**DRS1 (ATP-dependent RNA helicase DRS1), Saccharomyces cerevisiae**

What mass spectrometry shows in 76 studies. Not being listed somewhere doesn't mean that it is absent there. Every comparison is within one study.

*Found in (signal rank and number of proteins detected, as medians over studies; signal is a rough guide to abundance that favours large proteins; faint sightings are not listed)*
* cultured cells: no. 1000 of 3300 (65 studies, middle half 790 to 1300)
* colonies: no. 1600 of 2500 (1 study)

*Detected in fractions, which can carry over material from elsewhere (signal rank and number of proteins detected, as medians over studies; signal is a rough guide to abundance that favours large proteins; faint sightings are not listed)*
* cultured cells, crude membranes: no. 160 of 3500 (1 study)
* cultured cells, ER membranes, Rtn1 immunoisolation: no. 220 of 1600 (1 study)
* cultured cells, carbonate-washed membranes: no. 310 of 2900 (1 study)
* cultured cells, 78,000 g pellet: no. 320 of 2800 (1 study)
* cultured cells, chromatin: no. 450 of 4300 (2 studies, 420 to 490)
* cultured cells, pellet fraction (high molecular weight complexes): no. 230 of 830 (1 study)
* cultured cells, nucleus: no. 520 of 3400 (1 study)
* cultured cells, insoluble fraction: no. 550 of 3000 (2 studies, 480 to 620)
* cultured cells, mitochondria: no. 610 of 3000 (1 study)
* cultured cells, soluble fraction: no. 570 of 2100 (1 study)
* cultured cells, 24,000 g pellet: no. 800 of 3400 (1 study)

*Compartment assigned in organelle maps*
* nucleus: yeast cells

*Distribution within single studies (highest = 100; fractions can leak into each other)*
* fractions of cultured cells: ER membranes, Rtn1 immunoisolation 100, crude membranes 54, carbonate-washed membranes 39, whole 29
* fractions of cultured cells: 78,000 g pellet 100, 24,000 g pellet 38, 1,000 g pellet 27, cytosol 25, down to 6,000 g pellet 17

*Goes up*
* Saccharomyces cerevisiae cells | 30 min recovery vs YPE growth, wild type | 1.6-fold (n=3)
* Saccharomyces cerevisiae cells | 2 h recovery vs YPE growth, wild type | 2.2-fold (n=3)
* Saccharomyces cerevisiae cells | ethanol vs glucose as carbon source, wild type | 1.5-fold (n=4)

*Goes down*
* wild-type Saccharomyces cerevisiae cells grown in SCD medium | tunicamycin (4 h) vs untreated | 1.8-fold (n=4)
* wild-type Saccharomyces cerevisiae cells grown in SCD medium | tunicamycin (4 h) vs untreated, in rpn4 deletion cells | 1.6-fold (n=4)
* soluble fraction of Saccharomyces cerevisiae cultures | 46 °C for 10 min vs 25 °C | 11-fold (n=3)
* soluble fraction of Saccharomyces cerevisiae cultures | 46 °C for 30 min vs 25 °C | 60-fold (n=3)
* Saccharomyces cerevisiae chemostat cultures at dilution rate 0.2 per hour | nitrogen limitation (C/N 30) vs carbon limitation | 1.5-fold (n=2)
* Saccharomyces cerevisiae chemostat cultures at dilution rate 0.2 per hour | nitrogen limitation (C/N 50) vs carbon limitation | 1.8-fold (n=2)
* Saccharomyces cerevisiae chemostat cultures at dilution rate 0.2 per hour | nitrogen limitation (C/N 115) vs carbon limitation | 1.7-fold (n=2)
* Saccharomyces cerevisiae cells in culture, treated with bortezomib | heat stress 37 °C for 30 min vs 25 °C, both with bortezomib | 1.7-fold (n=3)
* Saccharomyces cerevisiae cells grown in synthetic complete glucose medium | ups1Δ vs wild type | 1.6-fold (n=4)
* Saccharomyces cerevisiae cells | 42 °C for 60 min vs 25 °C, Hsf1-depleted Msn2/4-deleted cells | 6-fold (n=3)
* Saccharomyces cerevisiae anchor-away strain cells | 42 °C for 30 min vs 25 °C, Hsf1-depleted Msn2/4-deleted cells | 1.6-fold (n=3)
* whole-cell homogenate of Saccharomyces cerevisiae (strain SSY122) cells grown in SCD medium | 8 mM DTT (2 h) vs untreated | 1.6-fold (n=3)
* whole-cell homogenate of Saccharomyces cerevisiae (strain SSY122) cells grown in SCD medium | 2 ug/ml tunicamycin (3 h) vs untreated | 1.8-fold (n=3)
* mitochondria isolated from Saccharomyces cerevisiae YPH499 cells | 37 °C vs 23 °C in wild type | 1.9-fold (n=4)

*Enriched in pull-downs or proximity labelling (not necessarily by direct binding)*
* Saccharomyces cerevisiae eIF2A-TAP strain with catalytic-dead Xrn1 (D206A), grown in YPGlu medium | eIF2A-TAP pull-down vs total lysate input | 5.3-fold (n=6)
* anti-FLAG pull-downs from Saccharomyces cerevisiae cells | FLAG-tagged Jlp2 pull-down vs HA-tagged Jlp2 control | 7-fold (n=4)

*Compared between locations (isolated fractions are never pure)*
* high-speed sedimentation fractions of cross-linked lysate of Saccharomyces cerevisiae cells expressing Myc-tagged Tpk3 | pellet vs supernatant fraction, unstressed | 13-fold higher (n=3)

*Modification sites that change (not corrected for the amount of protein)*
* S128 phosphorylation (P32892): Saccharomyces cerevisiae cells grown in SD medium | 8 days of starvation vs exponential growth, both untreated | quantified only in day 8 untreated (n=3)
* S128 phosphorylation (P32892): Saccharomyces cerevisiae wild-type cells grown in synthetic dextrose complete medium | nitrogen starvation vs exponential growth, wild type | 1.8-fold lower (n=6)